## Frizzled-3 (FZD3), Homo sapiens

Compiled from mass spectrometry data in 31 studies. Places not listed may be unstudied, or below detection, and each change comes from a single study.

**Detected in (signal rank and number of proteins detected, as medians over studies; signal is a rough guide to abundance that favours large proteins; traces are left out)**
  iPSC-derived neural cells  no. 3500 of 8300 (1 study)
  COR-L24 cells  no. 3800 of 8500 (1 study)
  iPSC-derived cardiac cells  no. 3600 of 6800 (1 study)
  iPSC-derived astrocytes (Homo sapiens with JC polyomavirus)  no. 5000 of 7600 (1 study)
  iPSC-derived neuronal cells  no. 5300 of 7600 (1 study)
  induced pluripotent stem cells  no. 6300 of 9600 (1 study)
  Merkel cell carcinoma xenograft tumor (Homo sapiens with Mus musculus)  no. 6800 of 11000 (1 study)
  embryoid bodies  no. 6400 of 9500 (1 study)

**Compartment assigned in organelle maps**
  endoplasmic reticulum  U2OS cells
  plasma membrane  iNeurons

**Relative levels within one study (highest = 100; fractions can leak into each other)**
  MCF7 cells 100, LCC2 cells 80, SK-BR-3 cells 78, HCC1187 cells 62, down to HCC1569 cells 39
  HCC1143 cells 100, HCC1419 cells 83, T47D cells 79, SUM149PT cells 76, down to MDA-MB-157 cells 25
  697 cells 100, NALM-6 cells 87, TANOUE cells 82, P30-OHKUBO cells 80, down to PEER cells 17
  fractions of neural stem cells: nucleus 100, whole 69, cytosol 48

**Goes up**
  human Calu-3 lung adenocarcinoma cells | alpha variant SARS-CoV-2 (7 days) vs not infected | 1.4-fold (n=3)
  human neural stem cells differentiated in culture for 14 days vs human neural stem cells in culture | 14 days of differentiation (PBS) vs undifferentiated | 1.5-fold (n=3)
  embryoid bodies differentiated from human H9 embryonic stem cells vs human H9 embryonic stem cells | embryoid body differentiation vs undifferentiated stem cells | 1.3-fold (n=3)
  human Huh7 hepatoma cells | 10 mM FAC vs untreated | 2.1-fold (n=4)
  human hiPSC-derived Ngn2-induced neurons vs human hiPSCs | Ngn2-induced neurons (18 days) vs hiPSCs | 9.7-fold (n=2)
  H9 human embryonic stem cells differentiating into induced neurons by NGN2 induction | day 4 vs day 0 of neuronal differentiation | 1.6-fold (n=2)
  H9 human embryonic stem cells differentiating into induced neurons by NGN2 induction | day 6 vs day 0 of neuronal differentiation | 2.2-fold (n=2)
  H9 human embryonic stem cells differentiating into induced neurons by NGN2 induction | day 8 vs day 0 of neuronal differentiation | 2.2-fold (n=2)
  H9 human embryonic stem cells differentiating into induced neurons by NGN2 induction | day 10 vs day 0 of neuronal differentiation | 2.4-fold (n=2)
  H9 human embryonic stem cells differentiating into induced neurons by NGN2 induction | day 12 vs day 0 of neuronal differentiation | 2.9-fold (n=2)
  human iPSC-derived cells carrying doxycycline-inducible NGN2, cultured feeder-free | day 14 of neuronal induction vs undifferentiated iPSCs | 2.2-fold (n=3)
  human KOLF2.1J iPSCs differentiated into neurons in culture | day 3 of neuronal differentiation vs undifferentiated iPSCs | 2.9-fold (n=5)
  human KOLF2.1J iPSCs differentiated into neurons in culture | day 7 of neuronal differentiation vs undifferentiated iPSCs | 6.9-fold (n=5)
  human KOLF2.1J iPSCs differentiated into neurons in culture | day 10 of neuronal differentiation vs undifferentiated iPSCs | 6-fold (n=5)
  human KOLF2.1J iPSCs differentiated into neurons in culture | day 14 of neuronal differentiation vs undifferentiated iPSCs | 5.9-fold (n=5); this study has 2 more such comparisons
  human U251 glioblastoma cells under continuous temozolomide treatment | temozolomide for 6 days vs untreated | 2.6-fold (n=5)
  human U251 glioblastoma cells under continuous temozolomide treatment | temozolomide for 10 days vs untreated | 2.6-fold (n=5)

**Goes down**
  brain organoids derived from human induced pluripotent stem cells | prototypic OROV BeAn infection vs mock | 2.2-fold (n=3)
  human HEK293 cells | COX6B1 knockout vs wild type | quantified only in Wild type (n=3)
  human HEK cells with inducible His-tagged AFG3L2 | doxycycline-induced AFG3L2 E408Q vs uninduced (DMSO) | 1.8-fold (n=5)
  induced hepatocytes differentiated from human iPSCs in culture vs human induced pluripotent stem cells | induced hepatocytes vs iPSCs, both control | 4-fold (n=5)
  small extracellular vesicles from the supernatant of human iPSC-derived astrocytes | JC polyomavirus infection (day 14) vs mock infection | 1.8-fold (n=4)
  small extracellular vesicles from the supernatant of human iPSC-derived astrocytes | JC polyomavirus infection (day 21) vs mock infection | 1.6-fold (n=4)
  human ReNcell neural stem cells differentiated into neurons | day 8 vs day 0 of neuronal induction, 2D culture | 1.3-fold (n=2)
  human ReNcell neural stem cells differentiated into neurons | day 18 vs day 0 of neuronal induction, 2D culture | 1.6-fold (n=2)
  human ReNcell neural stem cells differentiated into neurons | day 8 vs day 0 of neuronal induction, 3D culture | 1.5-fold (n=2)
  human ReNcell neural stem cells differentiated into neurons | day 18 vs day 0 of neuronal induction, 3D culture | 1.8-fold (n=2)

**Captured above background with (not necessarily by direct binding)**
  acyl-biotin exchange pull-downs from human HEK293T cells | with hydroxylamine vs without hydroxylamine | 8.3-fold (n=2)
  streptavidin pull-downs of biotinylated proteins from human HEK293 T-REx cells expressing miniTurboID-V5 | PRICKLE3 miniTurboID vs miniTurboID alone | quantified only in PRICKLE3 bait (n=5)

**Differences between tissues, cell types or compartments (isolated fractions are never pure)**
  human neural stem cells | nucleus vs cytosol | 1.9-fold higher (n=4)

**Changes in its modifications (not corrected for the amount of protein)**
  S577 phosphorylation (Q9NPG1): human pluripotent stem cells differentiating into cerebral organoids | 8 days vs 0 min of differentiation | 2.1-fold higher (n=4)
  S583 and/or S584 phosphorylation (Q9NPG1): human OVCAR5 ovarian cancer cells | cisplatin for 24 h vs untreated, V5 control cells | 2.6-fold higher (n=4)
  S583 and/or S584 phosphorylation (Q9NPG1): human OVCAR5 ovarian cancer cells | cisplatin for 24 h vs untreated, V5-CT45 cells | 3.9-fold higher (n=4)
  S615 phosphorylation (Q9NPG1): human MIA PaCa-2 cells | 10% serum (10 min) vs untreated | 13-fold lower (n=4)
  T542 phosphorylation (Q9NPG1): human BT-474 cells | 10% serum (10 min) vs untreated | 3-fold lower (n=4)
  T542 phosphorylation (Q9NPG1): human SH-SY5Y neuroblastoma cells, serum-starved for 4 h | IGF-1 (10 nM, 15 min) vs unstimulated | 2.4-fold lower (n=6)
  T542 phosphorylation (Q9NPG1): human SH-SY5Y neuroblastoma cells, serum-starved for 4 h | 1Ins analog (10 nM, 15 min) vs unstimulated | 2.9-fold lower (n=6)